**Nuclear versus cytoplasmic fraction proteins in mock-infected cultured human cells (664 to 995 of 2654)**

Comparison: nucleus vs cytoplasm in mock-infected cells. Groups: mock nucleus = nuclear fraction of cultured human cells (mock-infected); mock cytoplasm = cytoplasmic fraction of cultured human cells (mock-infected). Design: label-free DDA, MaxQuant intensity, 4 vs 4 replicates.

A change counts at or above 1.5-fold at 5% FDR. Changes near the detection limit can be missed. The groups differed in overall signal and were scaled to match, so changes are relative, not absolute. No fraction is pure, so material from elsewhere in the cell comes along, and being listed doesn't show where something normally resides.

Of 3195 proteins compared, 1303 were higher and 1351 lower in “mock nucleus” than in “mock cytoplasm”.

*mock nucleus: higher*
- SRSF1, Serine/arginine-rich splicing factor 1  70-fold, 4/4 agree
- NUP35, Nucleoporin NUP35  70-fold, 4/4 agree
- PELP1, Proline-, glutamic acid- and leucine-rich protein 1  70-fold, 4/4 agree
- S100A10, Protein S100-A10  70-fold, 4/4 agree
- DDX23, Probable ATP-dependent RNA helicase DDX23  70-fold, 4/4 agree
- HNRNPA0, Heterogeneous nuclear ribonucleoprotein A0  69-fold, 4/4 agree
- BCLAF1, Bcl-2-associated transcription factor 1  67-fold, 4/4 agree
- NOP10, H/ACA ribonucleoprotein complex subunit 3  66-fold, 4/4 agree
- NSD2, Histone-lysine N-methyltransferase NSD2  66-fold, 4/4 agree
- AHNAK, Neuroblast differentiation-associated protein AHNAK  65-fold, 4/4 agree
- ANXA2/ANXA2P2, Annexin A2  65-fold, 4/4 agree
- RAD21, Double-strand-break repair protein rad21 homolog  65-fold, 4/4 agree
- SCAF11, Protein SCAF11  64-fold, 4/4 agree
- ZC3H18, Zinc finger CCCH domain-containing protein 18  64-fold, 4/4 agree
- GPC4, Glypican-4  64-fold, 4/4 agree
- CHD7, Chromodomain-helicase-DNA-binding protein 7  63-fold, 4/4 agree
- ERH, Enhancer of rudimentary homolog  63-fold, 4/4 agree
- USP39, Ubiquitin carboxyl-terminal hydrolase 39  63-fold, 4/4 agree
- CDC5L, Cell division cycle 5-like protein  63-fold, 4/4 agree
- PTBP3, Polypyrimidine tract-binding protein 3  63-fold, 4/4 agree
- SPEN, Msx2-interacting protein  62-fold, 4/4 agree
- NRDE2, Nuclear exosome regulator NRDE2  61-fold, 4/4 agree
- HNRNPA2B1, Heterogeneous nuclear ribonucleoproteins A2/B1  61-fold, 4/4 agree
- COIL, Coilin  59-fold, 4/4 agree
- PLEC, Plectin  58-fold, 4/4 agree
- CCDC86, Coiled-coil domain-containing protein 86  58-fold, 4/4 agree
- ACIN1, Apoptotic chromatin condensation inducer in the nucleus  58-fold, 4/4 agree
- SNRPD2, Small nuclear ribonucleoprotein Sm D2  57-fold, 4/4 agree
- CHAMP1, Chromosome alignment-maintaining phosphoprotein 1  57-fold, 4/4 agree
- THOC6, THO complex subunit 6  56-fold, 4/4 agree
- NIPBL, Nipped-B-like protein  55-fold, 4/4 agree
- HNRNPA1/HNRNPA1L2, Heterogeneous nuclear ribonucleoprotein A1  55-fold, 4/4 agree
- PDS5B, Sister chromatid cohesion protein PDS5 homolog B  54-fold, 4/4 agree
- SPIN1, Spindlin-1  54-fold, 4/4 agree
- HNRNPH2, Heterogeneous nuclear ribonucleoprotein H2  53-fold, 4/4 agree
- TAF15, TATA-binding protein-associated factor 2N  53-fold, 4/4 agree
- GNAI2, Guanine nucleotide-binding protein G(i) subunit alpha-2  52-fold, 4/4 agree
- RBM25, RNA-binding protein 25  52-fold, 4/4 agree
- DHX37, Probable ATP-dependent RNA helicase DHX37  52-fold, 4/4 agree
- PNN, Pinin  51-fold, 4/4 agree
- THOC5, THO complex subunit 5  50-fold, 4/4 agree
- SENP1, Sentrin-specific protease 1  50-fold, 4/4 agree
- TOX4, TOX high mobility group box family member 4  50-fold, 4/4 agree
- ZCCHC8, Zinc finger CCHC domain-containing protein 8  50-fold, 4/4 agree
- CPSF1, Cleavage and polyadenylation specificity factor subunit 1  50-fold, 4/4 agree
- CHAF1A, Chromatin assembly factor 1 subunit A  49-fold, 4/4 agree
- KAT7, Histone acetyltransferase KAT7  49-fold, 4/4 agree
- FBLL1, RNA 2'-O-methyltransferase FBLL1  49-fold, 4/4 agree
- MAK16, Protein MAK16 homolog  49-fold, 4/4 agree
- SMARCB1, SWI/SNF-related matrix-associated actin-dependent regulator of chromatin subfamily B member 1  49-fold, 4/4 agree
- XAB2, Pre-mRNA-splicing factor SYF1  49-fold, 4/4 agree
- TP53, Cellular tumor antigen p53  49-fold, 4/4 agree
- SDAD1, Protein SDA1 homolog  48-fold, 4/4 agree
- DKC1, H/ACA ribonucleoprotein complex subunit DKC1  47-fold, 4/4 agree
- SPTAN1, Spectrin alpha chain, non-erythrocytic 1  47-fold, 4/4 agree
- MEAF6, Chromatin modification-related protein MEAF6  47-fold, 4/4 agree
- BRIX1, Ribosome biogenesis protein BRX1 homolog  47-fold, 4/4 agree
- DHX9, ATP-dependent RNA helicase A  46-fold, 4/4 agree
- WTAP, Pre-mRNA-splicing regulator WTAP  46-fold, 4/4 agree
- TMEM201, Transmembrane protein 201  46-fold, 4/4 agree
- MPHOSPH6, M-phase phosphoprotein 6  46-fold, 4/4 agree
- SFPQ, Splicing factor, proline- and glutamine-rich  45-fold, 4/4 agree
- PRPF6, Pre-mRNA-processing factor 6  45-fold, 4/4 agree
- BMI1/PCGF2, Polycomb complex protein BMI-1  44-fold, 4/4 agree
- ABLIM1, Actin-binding LIM protein 1  44-fold, 4/4 agree
- TMEM209, Transmembrane protein 209  44-fold, 4/4 agree
- USP36, Ubiquitin carboxyl-terminal hydrolase 36  44-fold, 4/4 agree
- SNU13, NHP2-like protein 1  44-fold, 4/4 agree
- HMGN1, Non-histone chromosomal protein HMG-14  44-fold, 4/4 agree
- STAG2, Cohesin subunit SA-2  43-fold, 4/4 agree
- TJP1, Tight junction protein 1  43-fold, 4/4 agree
- ISY1, Pre-mRNA-splicing factor ISY1 homolog  43-fold, 4/4 agree
- IK, Protein Red  43-fold, 4/4 agree
- CEP41, Centrosomal protein of 41 kDa  43-fold, 4/4 agree
- ZC3H11A, Zinc finger CCCH domain-containing protein 11A  43-fold, 4/4 agree
- NOP14, Nucleolar protein 14  42-fold, 4/4 agree
- ZNF346, Zinc finger protein 346  42-fold, 4/4 agree
- SNRNP70, U1 small nuclear ribonucleoprotein 70 kDa  42-fold, 4/4 agree
- POM121C/POM121B, Nuclear envelope pore membrane protein POM 121C  42-fold, 4/4 agree
- AURKB, Aurora kinase B  41-fold, 4/4 agree
- DEK, Protein DEK  41-fold, 4/4 agree
- SNRNP40, U5 small nuclear ribonucleoprotein 40 kDa protein  41-fold, 4/4 agree
- RPRD2, Regulation of nuclear pre-mRNA domain-containing protein 2  41-fold, 4/4 agree
- SPTBN1, Spectrin beta chain, non-erythrocytic 1  41-fold, 4/4 agree
- SRSF3, Serine/arginine-rich splicing factor 3  40-fold, 4/4 agree
- RNF2, E3 ubiquitin-protein ligase RING2  40-fold, 4/4 agree
- AKAP8, A-kinase anchor protein 8  40-fold, 4/4 agree
- KRT18, Keratin, type I cytoskeletal 18  40-fold, 4/4 agree
- RBMXL1, RNA binding motif protein, X-linked-like-1  40-fold, 4/4 agree
- GPATCH4, G patch domain-containing protein 4  40-fold, 4/4 agree
- DSP, Desmoplakin  39-fold, 4/4 agree
- EHMT2, Histone-lysine N-methyltransferase EHMT2  39-fold, 4/4 agree
- HNRNPH1, Heterogeneous nuclear ribonucleoprotein H  39-fold, 4/4 agree
- MMTAG2, Multiple myeloma tumor-associated protein 2  38-fold, 4/4 agree
- SNRPA, U1 small nuclear ribonucleoprotein A  38-fold, 4/4 agree
- PAXBP1, PAX3- and PAX7-binding protein 1  38-fold, 4/4 agree
- SMU1, WD40 repeat-containing protein SMU1  38-fold, 4/4 agree
- GNL3, Guanine nucleotide-binding protein-like 3  38-fold, 4/4 agree
- PARN, Poly(A)-specific ribonuclease PARN  38-fold, 4/4 agree
- NOLC1, Nucleolar and coiled-body phosphoprotein 1  38-fold, 4/4 agree
- FBL, rRNA 2'-O-methyltransferase fibrillarin  37-fold, 4/4 agree
- ILF2, Interleukin enhancer-binding factor 2  37-fold, 4/4 agree
- NHP2, H/ACA ribonucleoprotein complex subunit 2  37-fold, 4/4 agree
- CPNE8, Copine-8  37-fold, 4/4 agree
- PRPF3, U4/U6 small nuclear ribonucleoprotein Prp3  36-fold, 4/4 agree
- SNW1, SNW domain-containing protein 1  36-fold, 4/4 agree
- HNRNPAB, Heterogeneous nuclear ribonucleoprotein A/B  36-fold, 4/4 agree
- DPF2, Zinc finger protein ubi-d4  36-fold, 4/4 agree
- ADD3, Gamma-adducin  36-fold, 4/4 agree
- CPSF7, Cleavage and polyadenylation specificity factor subunit 7  36-fold, 4/4 agree
- ANXA4, Annexin A4  36-fold, 4/4 agree
- DBN1, Drebrin  36-fold, 4/4 agree
- RANBP2, E3 SUMO-protein ligase RanBP2  36-fold, 4/4 agree
- PDCD11, Protein RRP5 homolog  36-fold, 4/4 agree
- PRPF19, Pre-mRNA-processing factor 19  35-fold, 4/4 agree
- RBFOX2, RNA binding protein fox-1 homolog 2  35-fold, 4/4 agree
- POLDIP3, Polymerase delta-interacting protein 3  35-fold, 4/4 agree
- PES1, Pescadillo homolog  35-fold, 4/4 agree
- CIZ1, Cip1-interacting zinc finger protein  35-fold, 4/4 agree
- TERF2, Telomeric repeat-binding factor 2  35-fold, 4/4 agree
- EPPK1, Epiplakin  34-fold, 4/4 agree
- DDX41, Probable ATP-dependent RNA helicase DDX41  34-fold, 4/4 agree
- ZC3H14, Zinc finger CCCH domain-containing protein 14  34-fold, 4/4 agree
- RIOX2, Ribosomal oxygenase 2  34-fold, 4/4 agree
- GNAI1, Guanine nucleotide-binding protein G(i) subunit alpha-1  34-fold, 4/4 agree
- CWC15, Spliceosome-associated protein CWC15 homolog  34-fold, 4/4 agree
- DDX5, Probable ATP-dependent RNA helicase DDX5  34-fold, 4/4 agree
- POLR2A, DNA-directed RNA polymerase II subunit RPB1  34-fold, 4/4 agree
- WDR6, tRNA (34-2'-O)-methyltransferase regulator WDR6  33-fold, 4/4 agree
- LIMA1, LIM domain and actin-binding protein 1  33-fold, 4/4 agree
- H1-10, Histone H1.10  33-fold, 4/4 agree
- SLX9, Ribosome biogenesis protein SLX9 homolog  33-fold, 4/4 agree
- BRD1, Bromodomain-containing protein 1  32-fold, 4/4 agree
- WDR18, WD repeat-containing protein 18  32-fold, 4/4 agree
- BCAS2, Pre-mRNA-splicing factor SPF27  32-fold, 4/4 agree
- SNRNP200, U5 small nuclear ribonucleoprotein 200 kDa helicase  32-fold, 4/4 agree
- EXOSC10, Exosome complex component 10  32-fold, 4/4 agree
- ATF7, Cyclic AMP-dependent transcription factor ATF-7  32-fold, 4/4 agree
- RACGAP1, Rac GTPase-activating protein 1  32-fold, 4/4 agree
- USF2, Upstream stimulatory factor 2  31-fold, 4/4 agree
- MAD1L1, Mitotic spindle assembly checkpoint protein MAD1  31-fold, 4/4 agree
- PSIP1, PC4 and SFRS1-interacting protein  31-fold, 4/4 agree
- WDR12, Ribosome biogenesis protein WDR12  31-fold, 4/4 agree
- SNRPG/SNRPGP15, Small nuclear ribonucleoprotein G  31-fold, 4/4 agree
- PTBP2, Polypyrimidine tract-binding protein 2  30-fold, 4/4 agree
- SMPD4, Sphingomyelin phosphodiesterase 4  30-fold, 4/4 agree
- MDN1, Midasin  30-fold, 4/4 agree
- KLHL15, Kelch-like protein 15  30-fold, 4/4 agree
- LAS1L, Ribosomal biogenesis protein LAS1L  30-fold, 4/4 agree
- BPTF, Nucleosome-remodeling factor subunit BPTF  30-fold, 4/4 agree
- SFSWAP, Splicing factor, suppressor of white-apricot homolog  30-fold, 4/4 agree
- FUS, RNA-binding protein FUS  29-fold, 4/4 agree
- UTP20, Small subunit processome component 20 homolog  29-fold, 4/4 agree
- GNAI3, Guanine nucleotide-binding protein G(i) subunit alpha-3  29-fold, 4/4 agree
- NOC4L, Nucleolar complex protein 4 homolog  29-fold, 4/4 agree
- HNRNPM, Heterogeneous nuclear ribonucleoprotein M  29-fold, 4/4 agree
- DMAP1, DNA methyltransferase 1-associated protein 1  29-fold, 4/4 agree
- SRSF6, Serine/arginine-rich splicing factor 6  29-fold, 4/4 agree
- UHRF1, E3 ubiquitin-protein ligase UHRF1  29-fold, 4/4 agree
- SMARCA4, SWI/SNF-related matrix-associated actin-dependent regulator of chromatin subfamily A member 4  29-fold, 4/4 agree
- NUP205, Nuclear pore complex protein Nup205  29-fold, 4/4 agree
- DDX49, Probable ATP-dependent RNA helicase DDX49  29-fold, 4/4 agree
- NOC3L, Nucleolar complex protein 3 homolog  29-fold, 4/4 agree
- NONO, Non-POU domain-containing octamer-binding protein  28-fold, 4/4 agree
- U2SURP, U2 snRNP-associated SURP motif-containing protein  28-fold, 4/4 agree
- ZNF711, Zinc finger protein 711  28-fold, 4/4 agree

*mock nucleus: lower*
- MAT2A, S-adenosylmethionine synthase isoform type-2  12-fold, 4/4 agree
- OAT, Ornithine aminotransferase, mitochondrial  12-fold, 4/4 agree
- CNDP2, Cytosolic non-specific dipeptidase  12-fold, 2/2 agree
- ATP5MF, ATP synthase F(0) complex subunit f, mitochondrial  12-fold, 3/3 agree
- SAE1, SUMO-activating enzyme subunit 1  12-fold, 4/4 agree
- BCKDHA, 2-oxoisovalerate dehydrogenase subunit alpha, mitochondrial  12-fold, 4/4 agree
- XPO7, Exportin-7  12-fold, 4/4 agree
- RRM1, Ribonucleoside-diphosphate reductase large subunit  12-fold, 4/4 agree
- PKN1, Serine/threonine-protein kinase N1  12-fold, 2/2 agree
- EPHX1, Epoxide hydrolase 1  12-fold, 4/4 agree
- UCK2, Uridine-cytidine kinase 2  12-fold, 3/3 agree
- AK6, Adenylate kinase isoenzyme 6  12-fold, 3/3 agree
- FH, Fumarate hydratase, mitochondrial  12-fold, 4/4 agree
- BAG3, BAG family molecular chaperone regulator 3  12-fold, 2/2 agree
- ATG3, Ubiquitin-like-conjugating enzyme ATG3  12-fold, 2/2 agree
- XPO5, Exportin-5  12-fold, 4/4 agree
- GYS1, Glycogen [starch] synthase, muscle  12-fold, 2/2 agree
- RAB21, Ras-related protein Rab-21  12-fold, 3/3 agree
- CDK6, Cyclin-dependent kinase 6  12-fold, 4/4 agree
- DYNC1I2, Cytoplasmic dynein 1 intermediate chain 2  12-fold, 4/4 agree
- PITPNB, Phosphatidylinositol transfer protein beta isoform  12-fold, 4/4 agree
- RNPEP, Aminopeptidase B  12-fold, 4/4 agree
- ACLY, ATP-citrate synthase  12-fold, 4/4 agree
- RIOK1, Serine/threonine-protein kinase RIO1  12-fold, 2/2 agree
- NANS, N-acetylneuraminate-9-phosphate synthase  11-fold, 4/4 agree
- TMEM97, Sigma intracellular receptor 2  11-fold, 2/2 agree
- PDE12, 2',5'-phosphodiesterase 12  11-fold, 2/2 agree
- SDHB, Succinate dehydrogenase [ubiquinone] iron-sulfur subunit, mitochondrial  11-fold, 4/4 agree
- MAT2B, Methionine adenosyltransferase 2 subunit beta  11-fold, 4/4 agree
- ACADSB, Short/branched chain specific acyl-CoA dehydrogenase, mitochondrial  11-fold, 3/3 agree
- DDT/DDTL, D-dopachrome decarboxylase  11-fold, 4/4 agree
- ADISSP, Adipose-secreted signaling protein  11-fold, 4/4 agree
- TBC1D15, TBC1 domain family member 15  11-fold, 3/3 agree
- SH3GLB2, Endophilin-B2  11-fold, 2/2 agree
- BZW2, eIF5-mimic protein 1  11-fold, 4/4 agree
- SEPHS1, Selenide, water dikinase 1  11-fold, 4/4 agree
- CLIC4, Chloride intracellular channel protein 4  11-fold, 2/2 agree
- NUDT19, Acyl-coenzyme A diphosphatase NUDT19  11-fold, 4/4 agree
- PHAX, Phosphorylated adapter RNA export protein  11-fold, 4/4 agree
- NPTN, Neuroplastin  11-fold, 4/4 agree
- ARL6IP5, PRA1 family protein 3  11-fold, 4/4 agree
- LCP1, Plastin-2  11-fold, 4/4 agree
- MDH1, Malate dehydrogenase, cytoplasmic  11-fold, 4/4 agree
- CYP51A1, Lanosterol 14-alpha demethylase  11-fold, 4/4 agree
- NT5DC1, 5'-nucleotidase domain-containing protein 1  11-fold, 4/4 agree
- OXCT1, Succinyl-CoA:3-ketoacid coenzyme A transferase 1, mitochondrial  11-fold, 4/4 agree
- RAB1A, Ras-related protein Rab-1A  11-fold, 2/2 agree
- THUMPD3, tRNA (guanine(6)-N(2))-methyltransferase THUMP3  11-fold, 3/3 agree
- HEXB, Beta-hexosaminidase subunit beta  11-fold, 4/4 agree
- ADH5, Alcohol dehydrogenase class-3  11-fold, 4/4 agree
- DYNLRB1/DYNLRB2, Dynein light chain roadblock-type 1  11-fold, 3/3 agree
- GCN1, Stalled ribosome sensor GCN1  11-fold, 4/4 agree
- PANK4, 4'-phosphopantetheine phosphatase  11-fold, 2/2 agree
- RAD23A, UV excision repair protein RAD23 homolog A  11-fold, 2/2 agree
- SLK, STE20-like serine/threonine-protein kinase  11-fold, 3/3 agree
- EHD4, EH domain-containing protein 4  11-fold, 4/4 agree
- ECI1, Enoyl-CoA delta isomerase 1, mitochondrial  11-fold, 2/2 agree
- ME2, NAD-dependent malic enzyme, mitochondrial  11-fold, 4/4 agree
- ACAA2, 3-ketoacyl-CoA thiolase, mitochondrial  11-fold, 4/4 agree
- CNN3, Calponin-3  10-fold, 4/4 agree
- MCCC2, Methylcrotonoyl-CoA carboxylase beta chain, mitochondrial  10-fold, 4/4 agree
- MAPK14, Mitogen-activated protein kinase 14  10-fold, 3/3 agree
- APEH, Acylamino-acid-releasing enzyme  10-fold, 4/4 agree
- PTMS, Parathymosin  10-fold, 2/2 agree
- ALDH7A1, Alpha-aminoadipic semialdehyde dehydrogenase  10-fold, 4/4 agree
- COPA, Coatomer subunit alpha  10-fold, 4/4 agree
- ADSL, Adenylosuccinate lyase  10-fold, 4/4 agree
- SEC24A, Protein transport protein Sec24A  10-fold, 2/2 agree
- JPT2, Jupiter microtubule associated homolog 2  10-fold, 4/4 agree
- TRIP13, Pachytene checkpoint protein 2 homolog  10-fold, 4/4 agree
- HMGCS1, Hydroxymethylglutaryl-CoA synthase, cytoplasmic  10-fold, 4/4 agree
- ATP5MG, ATP synthase F(0) complex subunit g, mitochondrial  10-fold, 4/4 agree
- CIAO2B, Cytosolic iron-sulfur assembly component 2B  10-fold, 3/3 agree
- DPYSL2, Dihydropyrimidinase-related protein 2  10-fold, 4/4 agree
- ETFB, Electron transfer flavoprotein subunit beta  10-fold, 4/4 agree
- PAFAH1B3, Platelet-activating factor acetylhydrolase IB subunit alpha1  10-fold, 3/3 agree
- SUMF2, Inactive C-alpha-formylglycine-generating enzyme 2  10-fold, 4/4 agree
- NSF, Vesicle-fusing ATPase  10-fold, 4/4 agree
- NFS1, Cysteine desulfurase  9.9-fold, 4/4 agree
- UBLCP1, Ubiquitin-like domain-containing CTD phosphatase 1  9.9-fold, 4/4 agree
- TFRC, Transferrin receptor protein 1  9.9-fold, 4/4 agree
- ADK, Adenosine kinase  9.9-fold, 4/4 agree
- HIBCH, 3-hydroxyisobutyryl-CoA hydrolase, mitochondrial  9.9-fold, 3/3 agree
- PPAT, Amidophosphoribosyltransferase  9.9-fold, 4/4 agree
- TTN, Titin  9.8-fold, 2/2 agree
- VPS45, Vacuolar protein sorting-associated protein 45  9.8-fold, 4/4 agree
- NUDCD1, NudC domain-containing protein 1  9.8-fold, 2/2 agree
- PRDX2, Peroxiredoxin-2  9.8-fold, 4/4 agree
- UBAP2, Ubiquitin-associated protein 2  9.7-fold, 3/3 agree
- AARS1, Alanine--tRNA ligase, cytoplasmic  9.7-fold, 4/4 agree
- FAF1, FAS-associated factor 1  9.7-fold, 3/3 agree
- PPA2, Inorganic pyrophosphatase 2, mitochondrial  9.7-fold, 2/2 agree
- LTA4H, Leukotriene A-4 hydrolase  9.6-fold, 4/4 agree
- PSMD7, 26S proteasome non-ATPase regulatory subunit 7  9.6-fold, 4/4 agree
- UBL4A, Ubiquitin-like protein 4A  9.6-fold, 3/3 agree
- GLRX3, Glutaredoxin-3  9.6-fold, 4/4 agree
- DYNC1H1, Cytoplasmic dynein 1 heavy chain 1  9.6-fold, 4/4 agree
- WARS1, Tryptophan--tRNA ligase, cytoplasmic  9.6-fold, 4/4 agree
- FABP5, Fatty acid-binding protein 5  9.5-fold, 2/2 agree
- SNX1, Sorting nexin-1  9.5-fold, 2/2 agree
- PSMD3, 26S proteasome non-ATPase regulatory subunit 3  9.5-fold, 4/4 agree
- ARL2, ADP-ribosylation factor-like protein 2  9.4-fold, 4/4 agree
- CALU, Calumenin  9.4-fold, 4/4 agree
- NPEPPS, Puromycin-sensitive aminopeptidase  9.3-fold, 4/4 agree
- FERMT2, Fermitin family homolog 2  9.2-fold, 3/3 agree
- LASP1, LIM and SH3 domain protein 1  9.2-fold, 4/4 agree
- PPA1, Inorganic pyrophosphatase  9.2-fold, 4/4 agree
- PYGL, Glycogen phosphorylase, liver form  9.2-fold, 4/4 agree
- TST, Thiosulfate sulfurtransferase  9.1-fold, 3/3 agree
- PMPCA, Mitochondrial-processing peptidase subunit alpha  9.1-fold, 4/4 agree
- TRMT10C, tRNA methyltransferase 10 homolog C  9.1-fold, 4/4 agree
- POLA2, DNA polymerase alpha subunit B  9-fold, 3/3 agree
- PRKCSH, Glucosidase 2 subunit beta  9-fold, 4/4 agree
- TFG, Protein TFG  9-fold, 4/4 agree
- NUDCD2, NudC domain-containing protein 2  9-fold, 2/2 agree
- PGP, Glycerol-3-phosphate phosphatase  9-fold, 3/3 agree
- RANBP9, Ran-binding protein 9  9-fold, 4/4 agree
- ECH1, Delta(3,5)-Delta(2,4)-dienoyl-CoA isomerase, mitochondrial  9-fold, 4/4 agree
- FAM114A2, Protein FAM114A2  9-fold, 3/3 agree
- NLN, Neurolysin, mitochondrial  9-fold, 4/4 agree
- CSTB, Cystatin-B  8.9-fold, 3/3 agree
- SORD, Sorbitol dehydrogenase  8.9-fold, 4/4 agree
- TBCA, Tubulin-specific chaperone A  8.9-fold, 4/4 agree
- ETFA, Electron transfer flavoprotein subunit alpha, mitochondrial  8.8-fold, 4/4 agree
- CKS1B, Cyclin-dependent kinases regulatory subunit 1  8.8-fold, 3/3 agree
- TUBB3, Tubulin beta-3 chain  8.8-fold, 4/4 agree
- OPA1, Dynamin-like GTPase OPA1, mitochondrial  8.7-fold, 3/3 agree
- PFDN1, Prefoldin subunit 1  8.7-fold, 4/4 agree
- DFFA, DNA fragmentation factor subunit alpha  8.7-fold, 4/4 agree
- ADPGK, ADP-dependent glucokinase  8.6-fold, 2/2 agree
- DYNC1LI2, Cytoplasmic dynein 1 light intermediate chain 2  8.6-fold, 3/3 agree
- FSCN1, Fascin  8.6-fold, 4/4 agree
- PSMA3, Proteasome subunit alpha type-3  8.6-fold, 4/4 agree
- COPG2, Coatomer subunit gamma-2  8.6-fold, 4/4 agree
- GLOD4, Glyoxalase domain-containing protein 4  8.6-fold, 4/4 agree
- WBP2, WW domain-binding protein 2  8.6-fold, 4/4 agree
- SMARCAD1, SWI/SNF-related matrix-associated actin-dependent regulator of chromatin subfamily A containing DEAD/H box 1  8.6-fold, 2/2 agree
- CIAO1, Probable cytosolic iron-sulfur protein assembly protein CIAO1  8.6-fold, 2/2 agree
- CDK4, Cyclin-dependent kinase 4  8.6-fold, 4/4 agree
- OXSR1, Serine/threonine-protein kinase OSR1  8.6-fold, 4/4 agree
- LETM1, Mitochondrial proton/calcium exchanger protein  8.5-fold, 4/4 agree
- SNX3, Sorting nexin-3  8.5-fold, 3/3 agree
- VTA1, Vacuolar protein sorting-associated protein VTA1 homolog  8.5-fold, 3/3 agree
- TIMM44, Mitochondrial import inner membrane translocase subunit TIM44  8.5-fold, 4/4 agree
- TBCE, Tubulin-specific chaperone E  8.5-fold, 4/4 agree
- TPM2, Tropomyosin beta chain  8.5-fold, 3/3 agree
- TXNDC5, Thioredoxin domain-containing protein 5  8.4-fold, 4/4 agree
- UBE2L3, Ubiquitin-conjugating enzyme E2 L3  8.4-fold, 4/4 agree
- CARS2, Probable cysteine--tRNA ligase, mitochondrial  8.4-fold, 4/4 agree
- SHMT1, Serine hydroxymethyltransferase, cytosolic  8.4-fold, 3/3 agree
- NCKAP1, Nck-associated protein 1  8.4-fold, 4/4 agree
- SUCLG2, Succinate--CoA ligase [GDP-forming] subunit beta, mitochondrial  8.4-fold, 2/2 agree
- ACP1, Low molecular weight phosphotyrosine protein phosphatase  8.4-fold, 4/4 agree
- TMX1, Thioredoxin-related transmembrane protein 1  8.3-fold, 3/3 agree
- NAMPT, Nicotinamide phosphoribosyltransferase  8.3-fold, 4/4 agree
- LIG1, DNA ligase 1  8.3-fold, 2/2 agree
- SHTN1, Shootin-1  8.3-fold, 4/4 agree
- TPT1, Translationally-controlled tumor protein  8.3-fold, 4/4 agree
- MSH6, DNA mismatch repair protein Msh6  8.3-fold, 4/4 agree
- FN3KRP, Ketosamine-3-kinase  8.3-fold, 2/2 agree
- BCAT1, Branched-chain-amino-acid aminotransferase, cytosolic  8.3-fold, 2/2 agree
- NUDC, Nuclear migration protein nudC  8.3-fold, 4/4 agree
- SEPTIN11, Septin-11  8.3-fold, 3/3 agree
- CAPNS1, Calpain small subunit 1  8.3-fold, 4/4 agree
- PFKP, ATP-dependent 6-phosphofructokinase, platelet type  8.3-fold, 4/4 agree
- IDH2, Isocitrate dehydrogenase [NADP], mitochondrial  8.2-fold, 4/4 agree